== Low-density versus normal-density neutrophils in human blood after surgery ==

Patients in a surgical cohort studied for systemic inflammatory response were sampled after their operation. Blood neutrophils were split on a density gradient into a low-density fraction, from the mononuclear layer, and a normal-density fraction, from the granulocyte pellet. Low-density neutrophils expand in inflammation and include less mature cells.

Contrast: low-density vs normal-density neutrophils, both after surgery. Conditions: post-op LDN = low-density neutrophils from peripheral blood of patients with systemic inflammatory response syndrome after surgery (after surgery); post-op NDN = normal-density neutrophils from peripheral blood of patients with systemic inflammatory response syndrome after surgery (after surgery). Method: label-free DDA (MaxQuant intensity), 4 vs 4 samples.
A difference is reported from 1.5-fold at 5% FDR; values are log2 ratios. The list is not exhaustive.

Of 2833 proteins compared, 192 were higher and 162 lower in “post-op LDN” than in “post-op NDN”.

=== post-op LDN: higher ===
MCM5 [P33992]: +7.0, 4/4 agree; AHNAK [Q09666]: +6.0, 3/3 agree; ANXA2/ANXA2P2 [P07355]: +6.0, 4/4 agree; SLC25A6/SLC25A4 [P12236]: +5.9, 4/4 agree; MCM6 [Q14566]: +5.9, 4/4 agree; TUBB2B/TUBB2A [Q9BVA1]: +5.2, 2/2 agree; MCM7 [P33993]: +5.1, 4/4 agree; SSR1 [P43307]: +4.9, 4/4 agree; ATP6AP2 [O75787]: +4.6, 2/2 agree; C1QBP [Q07021]: +4.5, 4/4 agree; RPL19 [P84098]: +4.4, 4/4 agree; NDUFV1 [P49821]: +4.3, 4/4 agree.
DUT [P33316]: +4.3, 4/4 agree; SHMT2 [P34897]: +4.2, 4/4 agree; EVL [Q9UI08]: +3.9, 4/4 agree; TM9SF2 [Q99805]: +3.8, 3/3 agree; EIF1 [P41567]: +3.8, 4/4 agree; DNPH1 [O43598]: +3.7, 4/4 agree; RRM1 [P23921]: +3.7, 4/4 agree; IRF2BP2 [Q7Z5L9]: +3.7, 4/4 agree; NDUFS1 [P28331]: +3.6, 4/4 agree; RPL23A [P62750]: +3.6, 4/4 agree; HAT1 [O14929]: +3.6, 4/4 agree; ACSS1 [Q9NUB1]: +3.6, 4/4 agree.
MANF [P55145]: +3.5, 4/4 agree; PDLIM5 [Q96HC4]: +3.5, 4/4 agree; GSTM2 [P28161]: +3.5, 2/2 agree; PTDSS1 [P48651]: +3.3, 4/4 agree; RPS20 [P60866]: +3.3, 4/4 agree; NASP [P49321]: +3.3, 4/4 agree; UBE2G1 [P62253]: +3.3, 4/4 agree; CEBPE [Q15744]: +3.2, 4/4 agree; IDH3G [P51553]: +3.2, 4/4 agree; GTF2I [P78347]: +3.1, 4/4 agree; DDX21 [Q9NR30]: +3.1, 4/4 agree; DCK [P27707]: +3.0, 4/4 agree.
CNPY2 [Q9Y2B0]: +2.9, 4/4 agree; LRPPRC [P42704]: +2.9, 4/4 agree; CAPRIN1 [Q14444]: +2.8, 4/4 agree; TOMM40 [O96008]: +2.8, 4/4 agree; RPL23 [P62829]: +2.8, 4/4 agree; GID8 [Q9NWU2]: +2.8, 4/4 agree; LNPEP [Q9UIQ6]: +2.8, 4/4 agree; TBL1XR1/TBL1X [Q9BZK7]: +2.7, 4/4 agree; PCNA [P12004]: +2.7, 4/4 agree; LRRC59 [Q96AG4]: +2.7, 4/4 agree; DYNC1LI2 [O43237]: +2.6, 4/4 agree; HTATSF1 [O43719]: +2.6, 4/4 agree.
KIF1B [O60333]: +2.6, 4/4 agree; RPL35A [P18077]: +2.6, 4/4 agree; PRMT1 [Q99873]: +2.5, 4/4 agree; RPL13A/RPL13AP3 [P40429]: +2.5, 4/4 agree; RPL3 [P39023]: +2.4, 4/4 agree; SUPT16H [Q9Y5B9]: +2.4, 4/4 agree; PUF60 [Q9UHX1]: +2.4, 4/4 agree; SND1 [Q7KZF4]: +2.4, 4/4 agree; EIF3J [O75822]: +2.4, 4/4 agree; SERBP1 [Q8NC51]: +2.4, 4/4 agree; RBM26 [Q5T8P6]: +2.4, 4/4 agree; PPT1 [P50897]: +2.3, 4/4 agree.
ECH1 [Q13011]: +2.3, 4/4 agree; RPL11 [P62913]: +2.3, 4/4 agree; RPS19 [P39019]: +2.3, 4/4 agree; RPS5 [P46782]: +2.3, 4/4 agree; RPL8 [P62917]: +2.3, 4/4 agree; NSUN2 [Q08J23]: +2.2, 4/4 agree; RPL27 [P61353]: +2.2, 4/4 agree; SNRPG/SNRPGP15 [P62308]: +2.2, 3/3 agree; IDE [P14735]: +2.2, 4/4 agree; RPL4 [P36578]: +2.2, 4/4 agree; RPL24 [P83731]: +2.2, 4/4 agree; GOLGA3 [Q08378]: +2.2, 4/4 agree.
SMARCB1 [Q12824]: +2.2, 4/4 agree; TRIM28 [Q13263]: +2.1, 4/4 agree; SAE1 [Q9UBE0]: +2.1, 4/4 agree; HIVEP3 [Q5T1R4]: +2.1, 2/2 agree; SMARCE1 [Q969G3]: +2.1, 4/4 agree; RPL36 [Q9Y3U8]: +2.1, 4/4 agree; RPL7A [P62424]: +2.1, 4/4 agree; SRP54 [P61011]: +2.1, 4/4 agree; SRPRA [P08240]: +2.1, 4/4 agree; TM9SF4 [Q92544]: +2.0, 4/4 agree; RPL30 [P62888]: +2.0, 4/4 agree; RPS9 [P46781]: +2.0, 4/4 agree.
RPL38 [P63173]: +2.0, 4/4 agree; NUCB2 [P80303]: +2.0, 4/4 agree; CBX5 [P45973]: +2.0, 4/4 agree; EIF3D [O15371]: +2.0, 4/4 agree; RPLP0/RPLP0P6 [P05388]: +2.0, 4/4 agree; ETFB [P38117]: +2.0, 4/4 agree; RPL18A [Q02543]: +2.0, 4/4 agree; ELAVL1 [Q15717]: +1.9, 4/4 agree; GMPS [P49915]: +1.9, 4/4 agree; PIN1 [Q13526]: +1.9, 3/3 agree; SSB [P05455]: +1.9, 4/4 agree; CSTF2/CSTF2T [P33240]: +1.9, 4/4 agree.
ALDH2 [P05091]: +1.9, 4/4 agree; RPS3A [P61247]: +1.9, 4/4 agree; RPL12 [P30050]: +1.9, 4/4 agree; SSRP1 [Q08945]: +1.9, 4/4 agree; RPS8 [P62241]: +1.8, 4/4 agree; NAP1L1 [P55209]: +1.8, 4/4 agree; NCL [P19338]: +1.8, 4/4 agree; MYCBP [Q99417]: +1.8, 4/4 agree; RPL13 [P26373]: +1.8, 4/4 agree; OSBP [P22059]: +1.8, 4/4 agree; ATRIP [Q8WXE1]: +1.8, 4/4 agree; DDX39A [O00148]: +1.7, 4/4 agree.
RPA1 [P27694]: +1.7, 4/4 agree; CPSF6 [Q16630]: +1.7, 4/4 agree; RPS16 [P62249]: +1.7, 4/4 agree; RACK1 [P63244]: +1.7, 4/4 agree; GSDMD [P57764]: +1.7, 4/4 agree; MBNL1 [Q9NR56]: +1.7, 3/3 agree; RPL21 [P46778]: +1.7, 4/4 agree; RPS4X [P62701]: +1.7, 4/4 agree; TUBB [P07437]: +1.7, 4/4 agree; IKZF1 [Q13422]: +1.6, 4/4 agree; SYNCRIP [O60506]: +1.6, 4/4 agree; RPL5 [P46777]: +1.6, 4/4 agree.
AIFM1 [O95831]: +1.6, 4/4 agree; FXR1 [P51114]: +1.6, 4/4 agree; SCP2 [P22307]: +1.6, 4/4 agree; RPS28 [P62857]: +1.6, 4/4 agree; ADPRS [Q9NX46]: +1.6, 4/4 agree; ACTL6A [O96019]: +1.6, 4/4 agree; MATR3 [P43243]: +1.6, 4/4 agree; RUVBL1 [Q9Y265]: +1.6, 4/4 agree; RPL18 [Q07020]: +1.6, 4/4 agree; HSPA9 [P38646]: +1.5, 4/4 agree; TXNDC5 [Q8NBS9]: +1.5, 4/4 agree; HYOU1 [Q9Y4L1]: +1.5, 4/4 agree.
RPS3 [P23396]: +1.5, 4/4 agree; ACO2 [Q99798]: +1.5, 4/4 agree; RPL7 [P18124]: +1.5, 4/4 agree; RPS7 [P62081]: +1.5, 4/4 agree; IMMT [Q16891]: +1.5, 4/4 agree; PDIA6 [Q15084]: +1.5, 4/4 agree; RPS25 [P62851]: +1.4, 4/4 agree; OGDH [Q02218]: +1.4, 4/4 agree; EIF4G1 [Q04637]: +1.4, 4/4 agree; RCC2 [Q9P258]: +1.4, 4/4 agree; PDHB [P11177]: +1.4, 4/4 agree; ACADVL [P49748]: +1.4, 4/4 agree.
H6PD [O95479]: +1.4, 4/4 agree; EIF6 [P56537]: +1.4, 4/4 agree; RPL15 [P61313]: +1.4, 4/4 agree; STMN1 [P16949]: +1.3, 4/4 agree; KHDRBS1 [Q07666]: +1.3, 3/3 agree; BLVRB [P30043]: +1.3, 4/4 agree; DDOST [P39656]: +1.3, 4/4 agree; NPM1 [P06748]: +1.3, 4/4 agree; ANP32A [P39687]: +1.3, 4/4 agree; PCBP2 [Q15366]: +1.3, 4/4 agree; MTA2 [O94776]: +1.3, 4/4 agree; PAPSS1 [O43252]: +1.3, 4/4 agree.
RALY [Q9UKM9]: +1.2, 4/4 agree; RPLP2 [P05387]: +1.2, 4/4 agree; RPLP1 [P05386]: +1.2, 4/4 agree; RRBP1 [Q9P2E9]: +1.2, 4/4 agree; CTSD [P07339]: +1.2, 4/4 agree; HCFC1 [P51610]: +1.2, 4/4 agree; TARDBP [Q13148]: +1.2, 4/4 agree; PDIA4 [P13667]: +1.2, 4/4 agree; PEBP1 [P30086]: +1.1, 4/4 agree; SF3B3 [Q15393]: +1.1, 4/4 agree; HSP90B1 [P14625]: +1.1, 4/4 agree; EEF1A1/EEF1A1P5 [P68104]: +1.1, 4/4 agree.
HSPD1 [P10809]: +1.1, 4/4 agree; HADHA [P40939]: +1.1, 4/4 agree; HLA-A [P04439]: +1.1, 4/4 agree; TUFM [P49411]: +1.1, 4/4 agree; HNRNPR [O43390]: +1.1, 4/4 agree; ATP5PO [P48047]: +1.1, 4/4 agree; PABPC1 [P11940]: +1.0, 4/4 agree; NUMA1 [Q14980]: +0.9, 4/4 agree; PDIA3 [P30101]: +0.9, 4/4 agree; SET [Q01105]: +0.9, 4/4 agree; SMC1A [Q14683]: +0.9, 4/4 agree; SNRNP200 [O75643]: +0.8, 4/4 agree.
HNRNPAB [Q99729]: +0.8, 4/4 agree.

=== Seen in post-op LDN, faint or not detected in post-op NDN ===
RPS21 [P63220]: 4/4 replicates; RFC3 [P40938]: 4/4 replicates; SEH1L [Q96EE3]: 4/4 replicates; ALDH18A1 [P54886]: 4/4 replicates; RCOR1 [Q9UKL0]: 4/4 replicates; SLC1A4 [P43007]: 4/4 replicates; SORT1 [Q99523]: 4/4 replicates; PAIP1 [Q9H074]: 4/4 replicates; DLAT [P10515]: 4/4 replicates; SHC1 [P29353]: 4/4 replicates; UAP1 [Q16222]: 4/4 replicates.

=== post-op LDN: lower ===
MAGT1 [Q9H0U3]: -5.6, 4/4 agree; LRRK2 [Q5S007]: -4.9, 4/4 agree; CR1 [P17927]: -4.5, 4/4 agree; QPCT [Q16769]: -4.4, 4/4 agree; RAC3 [P60763]: -4.4, 2/2 agree; FCGR3B [O75015]: -4.3, 4/4 agree; STEAP4 [Q687X5]: -4.0, 2/2 agree; TMEM214 [Q6NUQ4]: -3.9, 3/3 agree.
FPR2 [P25090]: -3.5, 2/2 agree; PEAK3 [Q6ZS72]: -3.4, 4/4 agree; CWF19L1 [Q69YN2]: -3.4, 4/4 agree; ANPEP [P15144]: -3.2, 4/4 agree; TNFAIP2 [Q03169]: -3.1, 4/4 agree; ATP11B [Q9Y2G3]: -3.1, 4/4 agree; VNN2 [O95498]: -3.1, 4/4 agree; USP3 [Q9Y6I4]: -3.0, 4/4 agree.
C5AR1 [P21730]: -3.0, 4/4 agree; USP47 [Q96K76]: -2.9, 4/4 agree; GSTM1 [P09488]: -2.9, 3/3 agree; SLC25A1 [P53007]: -2.9, 2/2 agree; PRKACA [P17612]: -2.9, 4/4 agree; MOSPD2 [Q8NHP6]: -2.8, 2/2 agree; ALPL [P05186]: -2.8, 3/3 agree; TF [P02787]: -2.8, 4/4 agree.
STX11 [O75558]: -2.8, 3/3 agree; HMGA1 [P17096]: -2.7, 4/4 agree; ADAM9 [Q13443]: -2.7, 4/4 agree; MMP25 [Q9NPA2]: -2.7, 3/3 agree; DNMT1 [P26358]: -2.7, 4/4 agree; NAMPT [P43490]: -2.7, 4/4 agree; S100A12 [P80511]: -2.6, 4/4 agree; ADAM10 [O14672]: -2.6, 4/4 agree.
LAMTOR5 [O43504]: -2.6, 4/4 agree; CD55 [P08174]: -2.5, 2/2 agree; CAB39 [Q9Y376]: -2.5, 4/4 agree; PICALM [Q13492]: -2.5, 4/4 agree; STX3 [Q13277]: -2.5, 4/4 agree; TBC1D1 [Q86TI0]: -2.5, 3/3 agree; MINDY1 [Q8N5J2]: -2.4, 4/4 agree; ACOX1 [Q15067]: -2.4, 4/4 agree.
TMX4 [Q9H1E5]: -2.4, 4/4 agree; ATP6V0D1 [P61421]: -2.3, 4/4 agree; ATL2 [Q8NHH9]: -2.3, 4/4 agree; SLC44A2 [Q8IWA5]: -2.3, 4/4 agree; SELL [P14151]: -2.3, 3/3 agree; CXCR2 [P25025]: -2.3, 4/4 agree; NLRX1 [Q86UT6]: -2.2, 3/3 agree; SDCBP [O00560]: -2.2, 4/4 agree.
TLR2 [O60603]: -2.2, 2/2 agree; APOBR [Q0VD83]: -2.1, 4/4 agree; BMX [P51813]: -2.1, 2/2 agree; STAT5B [P51692]: -2.1, 4/4 agree; MAP2K3 [P46734]: -2.1, 4/4 agree; PLAUR [Q03405]: -2.1, 4/4 agree; ARF1 [P84077]: -2.1, 4/4 agree; CA4 [P22748]: -2.1, 3/3 agree.
CAMKK2 [Q96RR4]: -2.0, 4/4 agree; ACSL1 [P33121]: -2.0, 4/4 agree; ADAM8 [P78325]: -2.0, 3/3 agree; GNG2 [P59768]: -2.0, 4/4 agree; CYRIB [Q9NUQ9]: -2.0, 4/4 agree; TBXAS1 [P24557]: -2.0, 4/4 agree; SLC2A3/SLC2A14 [P11169]: -2.0, 3/3 agree; GPAT3 [Q53EU6]: -2.0, 4/4 agree.
RRAGC/RRAGD [Q9HB90]: -2.0, 4/4 agree; CASP4 [P49662]: -1.9, 4/4 agree; GNAS [P63092]: -1.9, 4/4 agree; SIGLEC5 [O15389]: -1.9, 4/4 agree; FCAR [P24071]: -1.9, 4/4 agree; MYL1/MYL3 [P05976]: -1.9, 4/4 agree; RAB35 [Q15286]: -1.9, 4/4 agree; SULT1A1/SULT1A2/SULT1A4/… [P50225]: -1.9, 4/4 agree.
ALAD [P13716]: -1.9, 4/4 agree; RAB43 [Q86YS6]: -1.9, 4/4 agree; GNAI3 [P08754]: -1.9, 4/4 agree; QSOX1 [O00391]: -1.8, 4/4 agree; STRN [O43815]: -1.8, 4/4 agree; LPGAT1 [Q92604]: -1.8, 4/4 agree; VPS26C [O14972]: -1.8, 4/4 agree; MGAM [O43451]: -1.8, 4/4 agree.
ICAM3 [P32942]: -1.8, 4/4 agree; ALDH3B1 [P43353]: -1.8, 4/4 agree; IFI35 [P80217]: -1.8, 4/4 agree; RASSF2 [P50749]: -1.8, 4/4 agree; STAT6 [P42226]: -1.8, 4/4 agree; CDC42 [P60953]: -1.7, 4/4 agree; SLC25A11 [Q02978]: -1.7, 4/4 agree; PRKAR1A [P10644]: -1.7, 4/4 agree.
PLP2 [Q04941]: -1.7, 4/4 agree; CYP4F3 [Q08477]: -1.6, 4/4 agree; GRN [P28799]: -1.6, 4/4 agree; ARHGAP9 [Q9BRR9]: -1.6, 4/4 agree; SYNE2 [Q8WXH0]: -1.5, 4/4 agree; GNA13 [Q14344]: -1.5, 4/4 agree; MYADM [Q96S97]: -1.5, 4/4 agree; SVIL [O95425]: -1.5, 4/4 agree.
OSBPL8 [Q9BZF1]: -1.5, 4/4 agree; LYN [P07948]: -1.5, 4/4 agree; NCF1/NCF1B/NCF1C [P14598]: -1.5, 4/4 agree; SIRPA/SIRPB1 [P78324]: -1.5, 4/4 agree; BID [P55957]: -1.5, 4/4 agree; LBR [Q14739]: -1.5, 4/4 agree; GM2A [P17900]: -1.5, 4/4 agree; GBE1 [Q04446]: -1.4, 4/4 agree.
TCIRG1 [Q13488]: -1.4, 4/4 agree; LRG1 [P02750]: -1.4, 4/4 agree; LSP1 [P33241]: -1.4, 4/4 agree; PPP2R5A [Q15172]: -1.4, 4/4 agree; FGR [P09769]: -1.4, 4/4 agree; RAB3D [O95716]: -1.3, 4/4 agree; NCF2 [P19878]: -1.3, 4/4 agree; PADI4 [Q9UM07]: -1.3, 4/4 agree.
PSMD5 [Q16401]: -1.3, 4/4 agree; CRLF3 [Q8IUI8]: -1.3, 4/4 agree; MTPN [P58546]: -1.3, 4/4 agree; PACSIN2 [Q9UNF0]: -1.3, 4/4 agree; AGL [P35573]: -1.3, 4/4 agree; S100A11 [P31949]: -1.3, 4/4 agree; CYFIP2 [Q96F07]: -1.3, 4/4 agree; MMP9 [P14780]: -1.2, 4/4 agree.
SPCS1 [Q9Y6A9]: -1.2, 4/4 agree; STK4 [Q13043]: -1.2, 4/4 agree; ELMO1 [Q92556]: -1.2, 4/4 agree; PYGL [P06737]: -1.2, 4/4 agree; PXN [P49023]: -1.2, 4/4 agree; ITGB2 [P05107]: -1.1, 4/4 agree; SYNE1 [Q8NF91]: -1.1, 4/4 agree; VAV1 [P15498]: -1.1, 4/4 agree.
RTN4 [Q9NQC3]: -1.1, 4/4 agree; RAB11B/RAB11A [Q15907]: -1.1, 4/4 agree; LDHA [P00338]: -1.1, 4/4 agree; ACAP2 [Q15057]: -1.1, 4/4 agree; APBB1IP [Q7Z5R6]: -1.1, 4/4 agree; BAX [Q07812]: -1.1, 4/4 agree; RAB10 [P61026]: -1.1, 4/4 agree; DYSF [O75923]: -1.1, 4/4 agree.
PTPRC [P08575]: -1.1, 4/4 agree; ITGAM [P11215]: -1.1, 4/4 agree; NCF4 [Q15080]: -1.1, 4/4 agree; ALB [P02768]: -1.1, 4/4 agree; ALOX5 [P09917]: -1.0, 4/4 agree; NBEAL2 [Q6ZNJ1]: -1.0, 4/4 agree; RAB21 [Q9UL25]: -1.0, 4/4 agree; PTPN6 [P29350]: -1.0, 4/4 agree.
MAPK14 [Q16539]: -1.0, 4/4 agree; FMNL1 [O95466]: -1.0, 4/4 agree; RAB1B/RAB1C [Q9H0U4]: -1.0, 4/4 agree; NIBAN1 [Q9BZQ8]: -1.0, 4/4 agree; RAC2 [P15153]: -1.0, 4/4 agree; GSR [P00390]: -0.9, 4/4 agree; GLIPR2 [Q9H4G4]: -0.9, 4/4 agree; GYS1 [P13807]: -0.9, 4/4 agree.
ERO1A [Q96HE7]: -0.9, 4/4 agree; GNAI2 [P04899]: -0.8, 4/4 agree; CCDC88B [A6NC98]: -0.8, 4/4 agree; SMCHD1 [A6NHR9]: -0.8, 4/4 agree; MYO1F [O00160]: -0.8, 4/4 agree; RAB5C [P51148]: -0.8, 4/4 agree; CAP1 [Q01518]: -0.7, 4/4 agree; RHOA/RHOC [P61586]: -0.7, 4/4 agree.
DYNC1H1 [Q14204]: -0.7, 4/4 agree; PLCG2 [P16885]: -0.6, 4/4 agree.

Low-density cells are higher in DNA replication proteins (MCM5, MCM6, MCM7, ribonucleotide reductase), ribosomal proteins and mitochondrial enzymes such as complex I subunits and SHMT2, consistent with immature, metabolically active precursors. Mature neutrophil markers, including Fc-gamma receptor IIIb, CXCR2, complement receptor 1, the C5a and formyl peptide receptors, and alkaline phosphatase, are lower. The low-density fraction comes from the mononuclear layer, so some signal may come from co-sedimenting blood cells.